## APZ42_019565, T-complex protein 1 subunit zeta in Daphnia magna

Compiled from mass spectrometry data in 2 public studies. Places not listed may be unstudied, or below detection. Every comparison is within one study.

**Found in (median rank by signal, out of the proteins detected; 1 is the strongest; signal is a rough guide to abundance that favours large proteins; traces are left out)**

whole organism | rank 240 of 2300 (1 study)
whole body | rank 330 of 4400 (1 study)
gut | rank 390 of 5000 (1 study)